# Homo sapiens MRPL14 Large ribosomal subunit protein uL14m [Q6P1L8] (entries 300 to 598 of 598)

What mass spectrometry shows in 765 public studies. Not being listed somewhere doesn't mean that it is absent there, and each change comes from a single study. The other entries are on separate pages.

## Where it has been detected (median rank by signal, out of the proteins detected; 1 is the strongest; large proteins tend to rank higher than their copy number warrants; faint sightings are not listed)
• pancreatic neuroendocrine neoplasm | rank 3200 of 7000 (1 study)
• UT-7 cells | rank 2900 of 5900 (1 study)
• iPSC-derived cortical neurons | rank 2600 of 4600 (1 study)
• melanoma | rank 3300 of 7300 (3 studies, 2600 to 4700)
• AML blasts | rank 2900 of 5800 (2 studies, 2800 to 3000)
• fibroblasts (Homo sapiens with human cytomegalovirus) | rank 3100 of 6600 (1 study)
• NLF cells | rank 2300 of 3600 (1 study)
• MDA-MB-468 cells | rank 2900 of 5600 (5 studies, 2000 to 3800)
• HMEC-1 cells | rank 2200 of 3300 (1 study)
• pancreatic cancer cells | rank 3100 of 6300 (3 studies, 950 to 4400)
• bone marrow mesenchymal stem cells | rank 3300 of 7100 (1 study)
• blastocyst | rank 2900 of 5800 (1 study)
• A549 cells (Homo sapiens with Simian adenovirus Y25 with Severe acute respiratory syndrome coronavirus 2) | rank 3100 of 6400 (1 study)
• keratinocytes | rank 2500 of 4200 (5 studies, 2300 to 3300)
• AMO-1 cells | rank 2800 of 5300 (1 study)
• U251 cells | rank 2900 of 5400 (3 studies, 2400 to 3400)
• CD34+ hematopoietic stem/progenitor cells | rank 3300 of 7000 (1 study)
• CCRF-CEM cells | rank 2400 of 3600 (1 study)
• SCC-25 cells | rank 2200 of 3300 (1 study)
• MEL202 R625G-DEG cells | rank 3500 of 7900 (1 study)
• CD34+ bone marrow cells | rank 2500 of 4100 (1 study)
• MCF7 and T47D cells | rank 3400 of 7400 (1 study)
• hTERT RPE-1 cells | rank 3300 of 7100 (3 studies, 2500 to 3700)
• Burkitt lymphoma tumor | rank 2700 of 4900 (1 study)
• cultured breast cell line | rank 3300 of 6900 (1 study)
• dermal lymphatic endothelial cells | rank 2700 of 4600 (1 study)
• Purkinje cells | rank 2300 of 3400 (1 study)
• germinal vesicle oocytes | rank 3100 of 6000 (1 study)
• HBEC3-KT cells | rank 2700 of 4600 (1 study)
• left atrium | rank 2900 of 5300 (1 study)
• MDA-MB-415 cells | rank 2500 of 4000 (1 study)
• ML-2 cells | rank 3100 of 5800 (1 study)
• MOLT-4 cells | rank 3000 of 5600 (2 studies, 2700 to 3300)
• A431/CCKBR cells | rank 2400 of 3500 (1 study)
• MOLT-16 cells | rank 2300 of 3400 (1 study)
• colon organoids | rank 3500 of 7500 (1 study)
• brain microvascular endothelial cells | rank 2800 of 4700 (4 studies, 1800 to 2800)
• bronchial epithelial cells (Homo sapiens with Severe acute respiratory syndrome coronavirus 2) | rank 3000 of 5400 (1 study)
• AC16 cells | rank 3200 of 6500 (2 studies, 2300 to 4200)
• WaGa cells (Homo sapiens with Merkel cell polyomavirus) | rank 2600 of 4200 (1 study)
• BT-474 cells | rank 3100 of 5800 (4 studies, 1500 to 3800)
• Ishikawa cells | rank 3400 of 6800 (1 study)
• bile duct | rank 2800 of 4600 (1 study)
• HFFF-TERT fibroblasts (Homo sapiens with human cytomegalovirus) | rank 3100 of 5800 (1 study)
• HFF-1 cells | rank 3000 of 5400 (3 studies, 1900 to 3200)
• liver metastasis | rank 3500 of 7000 (1 study)
• pericytes | rank 3300 of 6500 (1 study)
• cerebral organoids | rank 3600 of 7500 (3 studies, 2100 to 5300)
• iPSC-derived astrocytes (Homo sapiens with JC polyomavirus) | rank 3600 of 7600 (1 study)
• iPSC-derived midbrain dopaminergic neurons | rank 3400 of 6800 (2 studies, 3000 to 3800)
• gingival fibroblasts (Homo sapiens with Human alphaherpesvirus 1) | rank 3000 of 5200 (1 study)
• A549 cells (Homo sapiens with Influenza A virus) | rank 3500 of 7100 (4 studies, 1600 to 4700)
• HPNE cells | rank 3000 of 4900 (1 study)
• oral squamous cell carcinoma | rank 2800 of 4600 (1 study)
• OCI-AML2 cells | rank 3000 of 5200 (2 studies)
• bronchial epithelial cells | rank 2900 of 4600 (2 studies, 2400 to 3300)
• cortical organoids | rank 3100 of 5400 (2 studies, 2500 to 3800)
• N/TERT keratinocytes | rank 2900 of 4700 (1 study)
• HFFF-TERT fibroblasts (Homo sapiens with Vaccinia virus) | rank 3500 of 6900 (2 studies, 1500 to 5600)
• A549-hACE2 cells | rank 3500 of 6700 (1 study)
• dermal fibroblasts | rank 3300 of 6100 (4 studies, 2900 to 3700)
• OPM-2 cells | rank 3900 of 8100 (1 study)
• skin tumor | rank 3500 of 6500 (1 study)
• foreskin fibroblasts | rank 3000 of 4800 (1 study)
• TIG-3 cells | rank 3500 of 6700 (1 study)
• LNCaP AI cells | rank 3500 of 6700 (1 study)
• VCaP cells | rank 3400 of 6300 (2 studies, 3400 to 3500)
• pericytes (Homo sapiens with Severe acute respiratory syndrome coronavirus 2) | rank 3500 of 6500 (1 study)
• SaOS-2 cells | rank 3600 of 7000 (1 study)
• A549-hACE2 cells (Homo sapiens with Severe acute respiratory syndrome coronavirus 2) | rank 3600 of 6700 (1 study)
• endothelial cells | rank 2900 of 4300 (1 study)
• Kasumi-1 cells | rank 3200 of 5200 (2 studies, 2600 to 3700)
• NCI-H2030 cells | rank 3300 of 5600 (2 studies, 2600 to 4000)
• Huh7 cells (Homo sapiens with MERS coronavirus) | rank 3600 of 6900 (1 study)
• Calu-3 cells (Homo sapiens with Severe acute respiratory syndrome coronavirus 2) | rank 3800 of 7400 (3 studies, 2500 to 3800)
• UM-UC-3 cells | rank 3200 of 5200 (1 study)
• HCT-15 cells | rank 3400 of 5900 (2 studies)
• MUTZ-3 cells | rank 2800 of 4200 (1 study)
• BT40 cells | rank 3000 of 4600 (1 study)
• CD8+ CAR-T cells | rank 3500 of 6400 (1 study)
• pericytes (Homo sapiens with Human immunodeficiency virus 1 with Severe acute respiratory syndrome coronavirus 2) | rank 3600 of 6500 (1 study)
• peripheral blood leukemia cells | rank 3300 of 5600 (3 studies, 2800 to 3400)
• iPSC-derived neuronal cells | rank 3900 of 7600 (1 study)
• HPAF-II cells | rank 3100 of 4900 (1 study)
• U1 cells (Homo sapiens with Human immunodeficiency virus 1) | rank 3600 of 6400 (1 study)
• A-498 cells | rank 3300 of 5300 (2 studies, 2100 to 4400)
• monocyte-derived macrophages | rank 3400 of 5800 (4 studies, 2200 to 3900)
• skull bone marrow | rank 3000 of 4300 (1 study)
• bone marrow mesenchymal stromal cells | rank 3400 of 5800 (1 study)
• brain | rank 3300 of 5500 (2 studies, 3000 to 3700)
• tumor | rank 3600 of 6200 (1 study)
• BJ-5ta cells | rank 3600 of 6400 (1 study)
• KBM-7 cells | rank 3900 of 7500 (1 study)
• HaCaT cells (Homo sapiens with Human alphaherpesvirus 1) | rank 3700 of 6600 (1 study)
• LGG275 astrocytoma cells | rank 3300 of 5300 (1 study)
• vertebra | rank 3400 of 5700 (1 study)
• ARPE-19 cells | rank 3700 of 6600 (2 studies, 2500 to 4800)
• liver | rank 3300 of 5400 (6 studies, 2700 to 5200)
• intestinal organoid monolayers (Homo sapiens with microbial community) | rank 3600 of 6300 (1 study)
• cervical squamous cell carcinoma cells | rank 3600 of 6300 (1 study)
• COR-L24 cells | rank 4200 of 8500 (1 study)
• peripheral blood mononuclear cells | rank 3700 of 6600 (1 study)
• T-ALL cells | rank 4000 of 7500 (1 study)
• osteoblasts | rank 3900 of 7100 (1 study)
• RKO cells | rank 3700 of 6500 (6 studies, 1900 to 4900)
• Hs 578T cells | rank 3500 of 5800 (1 study)
• HepAD38 cells | rank 3100 of 4400 (1 study)
• memory T cells | rank 3400 of 5500 (1 study)
• peripheral blood AML blasts | rank 3500 of 5500 (1 study)
• synovial fibroblasts | rank 3600 of 6000 (1 study)
• glioblastoma cells | rank 4000 of 7200 (3 studies, 2100 to 5700)
• umbilical vein endothelial cells | rank 3600 of 5900 (3 studies, 3300 to 3600)
• naive T cells | rank 3500 of 5400 (1 study)
• lung | rank 4700 of 9800 (2 studies, 3200 to 6100)
• AsPC-1 cells | rank 3400 of 5300 (2 studies, 2600 to 4300)
• Capan-2 cells | rank 3300 of 4900 (1 study)
• breast tumor | rank 3200 of 4600 (1 study)
• BT-549 cells | rank 3700 of 6100 (2 studies, 3100 to 4300)
• U-937 cells | rank 3800 of 6400 (3 studies, 2500 to 4300)
• pelvis | rank 3500 of 5400 (1 study)
• 1321N1 cells | rank 5000 of 11000 (1 study)
• EA.hy926 cells | rank 4200 of 7900 (2 studies, 2500 to 6000)
• HPAC cells | rank 3700 of 6100 (1 study)
• OVCAR-8 cells | rank 3700 of 6000 (1 study)
• stem cell-derived cerebral organoids | rank 3600 of 5600 (1 study)
• Hep3B2.1-7 cells | rank 3900 of 6600 (1 study)
• bronchial epithelial cells (Homo sapiens with Severe acute respiratory syndrome-related coronavirus) | rank 3600 of 5400 (1 study)
• DAOY cells | rank 4100 of 7000 (1 study)
• breast | rank 3700 of 5900 (1 study)
• kidney tubular epithelial cells | rank 4700 of 9200 (1 study)
• CD4+ CAR-T cells | rank 3500 of 5100 (1 study)
• differentiated neural progenitor cells | rank 3800 of 5900 (1 study)
• astrocytes (Homo sapiens with Human immunodeficiency virus 1 with Severe acute respiratory syndrome coronavirus 2) | rank 3700 of 5600 (1 study)
• lentoid bodies | rank 4700 of 8700 (1 study)
• OECM-1 cells | rank 4100 of 6700 (1 study)
• HFFF2 cells (Homo sapiens with Human betaherpesvirus 5) | rank 4200 of 6800 (1 study)
• anterior lens capsule | rank 3800 of 5500 (1 study)
• prefrontal cortex | rank 4700 of 8500 (1 study)
• HFFF2 cells | rank 4200 of 6700 (1 study)
• Ewing sarcoma cells | rank 4400 of 7300 (1 study)
• astrocytes | rank 3900 of 5600 (1 study)
• liver spheroids | rank 4000 of 5900 (1 study)
• organotypic epidermis | rank 4300 of 6700 (1 study)
• head and neck squamous cell carcinoma tumor | rank 5100 of 9200 (1 study)
• kidney tubulointerstitium | rank 4400 of 6800 (1 study)
• iPSC-derived midbrain progenitor cells | rank 4400 of 6700 (1 study)
• HFFF-TERT fibroblasts (Homo sapiens with Human betaherpesvirus 5) | rank 4900 of 7800 (1 study)
• Huh7 cells (Homo sapiens with SARS coronavirus) | rank 4500 of 6500 (1 study)
• retinal pigment epithelium | rank 4700 of 7100 (1 study)
• medulloblastoma | rank 5100 of 8200 (1 study)
• medulloblastoma tumor | rank 5200 of 8300 (1 study)
• D283 Med cells | rank 5600 of 9600 (1 study)
• hippocampal graft (Homo sapiens with Mus musculus) | rank 5100 of 7600 (1 study)
• pancreatic tumor | rank 5300 of 8200 (2 studies, 4600 to 6000)
• NALM-6 cells | rank 5300 of 8100 (1 study)
• urothelial cells (Homo sapiens with BK polyomavirus) | rank 5100 of 7500 (1 study)
• urothelial cells | rank 5100 of 7500 (1 study)
• LM2 cells | rank 5100 of 7400 (1 study)

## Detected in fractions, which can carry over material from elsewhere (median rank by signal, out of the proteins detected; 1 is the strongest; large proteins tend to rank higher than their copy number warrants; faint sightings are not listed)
• mammary epithelial cells, ribosomes | rank 97 of 880 (1 study)
• HEK293T cells, mitoribosomes | rank 88 of 580 (1 study)
• K562 cells, mitochondria | rank 260 of 3100 (1 study)
• K562 cells, mitochondria soluble fraction | rank 290 of 2200 (1 study)
• HEK293F cells, microsomes | rank 400 of 3500 (1 study)
• MDA-MB-231 cells, membranes | rank 500 of 4300 (1 study)
• umbilical vein endothelial cells, mitochondria (Homo sapiens with Acinetobacter baumannii) | rank 400 of 2600 (1 study)
• U2OS cells, mitochondria-enriched membranes | rank 490 of 3900 (1 study)
• HCT116 cells, mitochondria | rank 360 of 1900 (2 studies, 120 to 600)
• HEK293T cells, mitochondria | rank 480 of 2800 (3 studies, 240 to 530)
• induced pluripotent stem cells, mitochondria-enriched membranes | rank 560 of 3300 (1 study)
• HAP1 cells, mitochondria | rank 510 of 2700 (1 study)
• HEK293 cells, polysome fractions 11-20 | rank 480 of 2300 (1 study)
• HEK293 cells, mitochondria | rank 700 of 4800 (4 studies, 300 to 1500)
• U2OS cells, mitochondrial membranes | rank 640 of 3600 (1 study)
• fibroblasts, mitochondria-enriched membranes | rank 600 of 3100 (1 study)
• HEK293 cells, polysome fractions 9-10 | rank 630 of 2900 (1 study)
• K562 cells, mitochondria insoluble fraction | rank 620 of 2700 (1 study)
• umbilical vein endothelial cells, mitochondria | rank 670 of 2900 (1 study)
• engineered vascular tissue, ECM-enriched extract (guanidine) | rank 2000 of 7800 (1 study)

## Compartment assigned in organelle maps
• mitochondrion | U2OS cells, Flp-In 293 cells, MRC-5 cells, fibroblasts, HEK293 cells, THP-1 cells, iNeurons, CFBE41o- cells, A549 cells

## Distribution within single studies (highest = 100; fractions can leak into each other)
• HL-60 cells 100, ME-1 cells 88, OCI-AML3 cells 85, PLB-985 cells 82, down to Kasumi-1 cells 24
• TT cells 100, SU.86.86 cells 81, KYSE-270 cells 73, COR-L24 cells 42
• CAL-33 cells 100, HEK293T cells 85, SK-N-AS cells 69, Jurkat cells 41
• HepG2 cells 100, PLC/PRF/5 cells 63, HLE cells 58, Huh-6 cells 58, down to PH5CM-LTb1 cells 44

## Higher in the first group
• 22Rv1 prostate cancer cells vs benign RWPE-1 cells, both in MEM [human 22Rv1 prostate cancer cells vs human RWPE-1 benign prostate epithelial cells]: 1.8-fold (n=3)
• triple-negative breast tumor vs matched adjacent non-tumor tissue [surgically resected breast tissue from patients with triple-negative breast cancer]: 2-fold (n=9)
• rosiglitazone vs solvent control [adipocytes differentiated in culture from stromal vascular fraction cells of human subcutaneous adipose tissue]: 3.1-fold (n=7)
• BRG1 knockout after 8 months vs early time point [human HCT116 colorectal cancer cells]: 1.5-fold (n=2)
• CB093 (24 h) vs DMSO [human HCT-116 colon cancer cells]: 1.6-fold (n=4)
• alternative oxidase expression vs none, in COX4I1/COX4I2 knockout cells [human HEK293 cells]: 2-fold (n=3, technical repeats)
• MFN2-FLAG re-expression vs MFN2 knockout [human HEK293 cells]: 1.5-fold (n=5)
• AOX expression in COX6B1 knockout vs COX6B1 knockout [human HEK293 cells]: 1.6-fold (n=3)
• 50 µM mitragynine (24 h) vs DMSO vehicle [human HT-29 colorectal adenocarcinoma cells]: 1.5-fold (n=5)
• iPSC 201B7 vs parental dermal fibroblasts [human induced pluripotent stem cells 201B7 vs human dermal fibroblasts HDF1388 in culture]: 1.6-fold (n=3)
• lesional vs non-lesional skin of psoriasis patients [laser-microdissected inner epidermis (excluding stratum corneum) of human skin biopsies]: 2.7-fold (n=8)
• lesional psoriasis skin vs healthy control skin [laser-microdissected inner epidermis (excluding stratum corneum) of human skin biopsies]: 2.2-fold (n=8)
• day 60 vs day 5 of maturation, cTnC D65A mutant [human iPSC-derived cardiomyocytes]: 2.8-fold (n=3)
• day 11 of differentiation vs day 0 iPSCs [human Ff-I01 iPSCs differentiated into hepatocyte-like cells in 2D culture]: 1.4-fold (n=3)
• day 13 of differentiation vs day 0 iPSCs [human Ff-I01 iPSCs differentiated into hepatocyte-like cells in 2D culture]: 1.6-fold (n=3)
• day 17 of differentiation vs day 0 iPSCs [human Ff-I01 iPSCs differentiated into hepatocyte-like cells in 2D culture]: 2.8-fold (n=2)
• day 21 of differentiation vs day 0 iPSCs [human Ff-I01 iPSCs differentiated into hepatocyte-like cells in 2D culture]: 2.1-fold (n=3)
• hepatocellular carcinoma tumor vs adjacent non-tumor tissue [liver tissue from patients with hepatocellular carcinoma]: 2.5-fold (n=124)
• hepatocellular carcinoma tumor vs adjacent non-tumorous liver [immune cell-depleted cell pellets (tumor, hepatocyte and stromal cells) from liver tissue of patients with hepatocellular carcinoma]: 1.7-fold (n=29)
• LNCaP prostate cancer cells vs benign RWPE-1 cells, both in MEM [human LNCaP prostate cancer cells vs human RWPE-1 benign prostate epithelial cells]: 2-fold (n=3)
• lung tumor vs normal tumor-adjacent tissue [lung tissue of non-small cell lung cancer patients]: 1.5-fold (n=25)
• ruxolitinib vs untreated, both in hypoxia (1% O2) [mitochondria isolated from human MCF-7 cells]: 1.7-fold
• formalin-fixed paraffin-embedded vs fresh frozen preservation [WHO grade I meningioma tumour tissue from patients]: 2.1-fold (n=8)
• JPH203 vs untreated [human MIA PaCa-2 pancreatic cancer cells]: 1.3-fold (n=3)
• IGF1 supplementation vs none, day 3 of differentiation [primary human myotubes differentiated in culture from skeletal muscle myoblasts in serum-free medium]: 1.6-fold (n=4)
• day 59 duct-like organoids vs day 13 pancreatic progenitors [pancreatic cells differentiated in vitro from human embryonic stem cell line HUES8]: 1.4-fold (n=3)
• cisplatin-induced drug-resistant cells vs parental [single human PC3 prostate cancer cells]: 1.7-fold (n=72)
• retinoic acid in 10% FBS for 6 days vs undifferentiated [human SH-SY5Y neuroblastoma cells]: 1.6-fold (n=3)
• retinoic acid in 3% FBS for 6 days vs undifferentiated [human SH-SY5Y neuroblastoma cells]: 1.7-fold (n=3)

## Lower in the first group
• PeS-9 (4 µM, 48 h) vs DMSO vehicle [human 22Rv1 prostate cancer cells]: 1.9-fold (n=3)
• LPS (24 h) vs untreated [differentiated polarized monolayers of human ARPE-19 cells]: 2.6-fold (n=3)
• osteogenic induction for 14 days vs growth medium (day 0), mock control cells [human ASC/TERT1 adipose-derived mesenchymal stem cells carrying an empty vector]: 1.6-fold (n=3)
• IMT1 (24 h) vs untreated [cultured human cancer cells]: 2.4-fold (n=5)
• IMT1 (48 h) vs untreated [cultured human cancer cells]: 3.3-fold (n=5)
• IMT1 (96 h) vs untreated [cultured human cancer cells]: 4.6-fold (n=5)
• day 43 vs day 0 of differentiation [human cerebral organoids derived from stem cells]: 2.2-fold (n=4)
• day 70 vs day 0 of differentiation [human cerebral organoids derived from stem cells]: 2.6-fold (n=4)
• day 120 vs day 0 of differentiation [human cerebral organoids derived from stem cells]: 2.7-fold (n=4)
• 20 µM berberine vs DMSO control [human DLD-1 colon cancer cells]: 2.6-fold (n=3, technical repeats)
• GC7 vs untreated [human DU145 prostate cancer cells]: quantified only in DU145 control (n=3)
• embryoid body differentiation vs undifferentiated stem cells [embryoid bodies differentiated from human H9 embryonic stem cells vs human H9 embryonic stem cells]: 1.3-fold (n=3)
• embryoid body differentiation vs undifferentiated stem cells [embryoid bodies differentiated from human HS980 embryonic stem cells vs human HS980 embryonic stem cells]: 1.4-fold (n=3)
• neoplastic parenchyma vs histologically healthy acinar parenchyma [microdissected parenchymal regions of pancreas from pancreatic ductal adenocarcinoma patients]: 1.9-fold (n=9)
• 20 µM berberine vs DMSO control [human HCT116 colon cancer cells]: 2.4-fold (n=3, technical repeats)
• 40 µM berberine vs DMSO control [human HCT116 colon cancer cells]: 2.3-fold (n=3, technical repeats)
• GTPBP8 knockout vs wild type [mitochondria isolated from human HEK293 cells]: 2.5-fold (n=3)
• MFN2 knockout vs wild type [human HEK293 cells]: 1.9-fold (n=5)
• COX6B1 knockout vs wild type [human HEK293 cells]: 2.5-fold (n=3)
• ATP5F1B knockout vs wild type [human HEK293 cells]: 2.5-fold (n=3)
• chronic heat stress 39 °C for 1 day vs 37 °C, wild type [human HEK293T cells]: 1.5-fold (n=3)
• chronic heat stress 39 °C for 4 days vs 37 °C, Hsp90α knockout [human HEK293T cells]: 2.1-fold (n=3)
• chronic heat stress 39 °C for 4 days vs 37 °C, Hsp90β knockout [human HEK293T cells]: 1.9-fold (n=3)
• MG132 vs DMSO in complete medium [human HEK293T cells]: 2-fold (n=4)
• MLN4924 vs DMSO in complete medium [human HEK293T cells]: 1.7-fold (n=4)
• MG132 vs DMSO in cysteine-free medium [human HEK293T cells]: 1.7-fold (n=4)
• 14 days on 3D PDMS scaffolds vs day 0 [CD34-positive hematopoietic stem cells from mobilized peripheral blood of healthy donors, expanded in vitro]: 1.5-fold (n=4)
• middle-dose deoxynivalenol vs DMSO vehicle [differentiated human HepaRG hepatocyte-like cells]: 1.5-fold (n=4)
• high-dose deoxynivalenol vs DMSO vehicle [differentiated human HepaRG hepatocyte-like cells]: 1.6-fold (n=4)
• day 12 of hepatogenic differentiation vs day 0 undifferentiated [human induced pluripotent stem cells undergoing hepatogenic differentiation]: 1.7-fold (n=4)
• HNF4A DNA-binding domain deletion vs wild type, at day 9 [hepatic progenitor cells (day 9 of differentiation) derived from human embryonic stem cells]: 1.6-fold (n=4)
• diclofenac vs DMSO vehicle [human HepG2 hepatoma cells]: 1.5-fold (n=3)
• elesclomol with CuCl2 vs vehicle (DMSO) [human HT-1080 fibrosarcoma cells]: 1.3-fold (n=3)
• ionizing radiation-induced senescence vs proliferating cells [human hTERT RPE-1 retinal pigment epithelial cells]: 1.6-fold (n=4)
• SARS-CoV infection (24 h) vs mock [human Huh7 hepatoma cells]: 1.3-fold (n=3)
• Ngn2-induced neurons (18 days) vs hiPSCs [human hiPSC-derived Ngn2-induced neurons vs human hiPSCs]: 1.8-fold (n=2)
• day 6 vs day 0 of neuronal differentiation [H9 human embryonic stem cells differentiating into induced neurons by NGN2 induction]: 1.4-fold (n=2)
• day 8 vs day 0 of neuronal differentiation [H9 human embryonic stem cells differentiating into induced neurons by NGN2 induction]: 1.5-fold (n=2)
• day 10 vs day 0 of neuronal differentiation [H9 human embryonic stem cells differentiating into induced neurons by NGN2 induction]: 1.5-fold (n=2)
• day 12 vs day 0 of neuronal differentiation [H9 human embryonic stem cells differentiating into induced neurons by NGN2 induction]: 1.6-fold (n=2)
• 9 days of differentiation vs undifferentiated iPSCs [human iPSC-derived NGN2-induced glial-free excitatory neurons (igNeurons) differentiated from iPSCs]: 1.8-fold (n=3)
• day 14 of neuronal induction vs undifferentiated iPSCs [human iPSC-derived cells carrying doxycycline-inducible NGN2, cultured feeder-free]: 1.6-fold (n=3)
• HSV-1 (MOI 0.1, 5 days) vs mock infection [human iPSC-derived (KOLF2.1J) neurons differentiated for 21 days]: 1.6-fold (n=3)
• HSV-1 (MOI 1, 5 days) vs mock infection [human iPSC-derived (KOLF2.1J) neurons differentiated for 21 days]: 1.8-fold (n=3)
• CTL019 CAR-T cells (3 days) vs no CAR-T cells, non-targeting control [human JeKo-1 mantle cell lymphoma cells with CRISPR activation]: 1.7-fold (n=3)
• day 15 of differentiation vs day 0, wild type [human LUHMES cells differentiated towards neurons in culture]: 2.4-fold (n=3)
• TR-57 (150 nM, 48 h) vs DMSO vehicle [human MDA-MB-231 triple-negative breast cancer cells]: 3.5-fold (n=11)
• 100 nM crenolanib vs DMSO control [human MOLM-14 acute myeloid leukemia cells]: 1.4-fold (n=3)
• crenolanib plus HPI-1 combination vs DMSO control [human MOLM-14 acute myeloid leukemia cells]: 1.3-fold (n=3)
• day 10 vs day 1 of differentiation, without IGF1 [primary human myotubes differentiated in culture from skeletal muscle myoblasts in serum-free medium]: quantified only in -IGF1 day 1 (n=4)
• day 10 vs day 1 of differentiation, with IGF1 [primary human myotubes differentiated in culture from skeletal muscle myoblasts in serum-free medium]: 3.4-fold (n=4)
• CDS2 knockout vs control sgRNA [human NCI-H2030 lung cancer cells]: 1.6-fold (n=4)
• BCL2 inhibitor (72 h) vs DMSO [human high-grade serous ovarian cancer cells]: 1.8-fold (n=3)
• compound T (48 h) vs DMSO [human PC3 cells]: 2.2-fold (n=3)
• day 3 vs day 0 of neuronal induction, 2D culture [human ReNcell neural stem cells differentiated into neurons]: 1.4-fold (n=2)
• day 8 vs day 0 of neuronal induction, 2D culture [human ReNcell neural stem cells differentiated into neurons]: 1.7-fold (n=2)
• day 18 vs day 0 of neuronal induction, 2D culture [human ReNcell neural stem cells differentiated into neurons]: 1.4-fold (n=2)
• day 8 vs day 0 of neuronal induction, 3D culture [human ReNcell neural stem cells differentiated into neurons]: 1.6-fold (n=2)
• day 18 vs day 0 of neuronal induction, 3D culture [human ReNcell neural stem cells differentiated into neurons]: 2.2-fold (n=2)
• 10 µM TBBPA vs DMSO (8 days) [in vitro differentiated human SGBS adipocytes]: 3-fold (n=4)
• hypoxia vs normoxia, both at pH 7.4 [human SW1222 colorectal cancer cells]: 2.9-fold (n=3)
• DON vs untreated [human U1 promonocytic cells latently infected with HIV-1]: 1.4-fold (n=3)
• DON plus prostratin vs untreated [human U1 promonocytic cells latently infected with HIV-1]: 1.4-fold (n=3)

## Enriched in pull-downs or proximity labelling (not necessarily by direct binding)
• PHB2-BirA*-Flag pull-down vs BirA*-Flag alone [streptavidin pull-downs from human cultured cells expressing BirA*-Flag fusions]: 3.4-fold (n=3)
• LNA phosphorothioate SSO pull-down vs beads alone [streptavidin bead pull-downs from lysates of differentiated human KM571 muscle cells]: quantified only in LNA SSO (n=3)
• 2'MOE phosphorothioate SSO pull-down vs beads alone [streptavidin bead pull-downs from lysates of differentiated human KM571 muscle cells]: quantified only in 2'MOE SSO (n=3)
• tcDNA phosphorothioate SSO pull-down vs beads alone [streptavidin bead pull-downs from lysates of differentiated human KM571 muscle cells]: quantified only in tcDNA SSO (n=3)
• tcDNA TSB-C1 pull-down vs beads alone [streptavidin bead pull-downs from lysates of differentiated human KM571 muscle cells]: quantified only in tcDNA TSB-C1 (n=3)
• tcDNA TSB-T3 pull-down vs beads alone [streptavidin bead pull-downs from lysates of differentiated human KM571 muscle cells]: quantified only in tcDNA TSB-T3 (n=3)
• guanidine-extracted ECM-enriched fraction vs tissue lysis buffer soluble fraction [engineered vascular tissues (fibrin-based 3D hydrogels) from primary human aortic smooth muscle cells, deglycosylated]: 5.3-fold (n=7)
• PIH1D1 BioID vs EGFP BioID, starvation [streptavidin pull-downs of BioID-labelled proteins from human Flp-In T-REx 293 cells]: quantified only in PIH1D1 starved (n=3)
• UV crosslinked vs non-crosslinked [poly(A) RNA-bound proteins from mitochondria isolated from 4-thiouridine-labelled human HEK293e cells]: quantified only in crosslinked (n=3)
• KAT6A wild-type pull-down vs GFP alone [anti-FLAG pull-downs from human HEK293 cells stably expressing FLAG-HA-tagged proteins]: quantified only in KAT6A wild-type (n=2)
• NDUFAB1-FLAG pull-down vs wild-type control pull-down [anti-FLAG pull-downs from human HEK293T cells]: 55-fold (n=3)
• GTPBP5::FLAG pull-down vs control HEK293T FLAG pull-down [anti-FLAG pull-downs from mitochondria of human HEK293T Flp-In T-REx cells]: 9.7-fold (n=2)
• H1.2 pull-down vs beads only [Strep-tag pull-downs from human HEK293T cell lysate with recombinant H1.2 bait vs Strep-tag pull-downs from human HEK293T cell lysate with no bait protein]: 12-fold (n=3)
• HBc-HA pull-down vs empty vector control pull-down [anti-HA pull-downs from human HepG2-NTCP cells transfected with empty vector or HA-tagged hepatitis B virus core protein]: 3.5-fold (n=3)
• HA-tagged IGF2BP2 pull-down vs empty-vector control pull-down, mock-infected [anti-HA pull-downs from human Huh7.5 hepatoma cells]: quantified only in IGF2BP2 mock (n=5)

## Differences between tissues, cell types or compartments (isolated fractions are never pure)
• membrane/organelle fraction vs cytosol, resting cells [Homo sapiens CD4+ T cells]: 4-fold higher (n=3)
• cultured fibroblasts vs cultured keratinocytes [Homo sapiens]: 2.4-fold lower (n=5)
• foreskin fibroblasts vs H9 embryonic stem cells [Homo sapiens]: 1.6-fold lower (n=3)
• foreskin fibroblasts vs HS980 embryonic stem cells [Homo sapiens]: 1.5-fold lower (n=3)
• HCT116 vs HCT15 cells, both with BSA vehicle [Homo sapiens]: 1.6-fold higher (n=6)
• HepG2 cells vs PH5CH hepatocytes [Homo sapiens]: 1.9-fold higher (n=3)
• HT-29 cells vs iPSCs [Homo sapiens]: 1.5-fold higher (n=3)
• ductal organoids vs exocrine tissue [Homo sapiens]: 26-fold higher (n=2)
• PC3 vs 22RV1 cells, both vehicle controls in full medium [Homo sapiens]: 2.2-fold lower (n=2)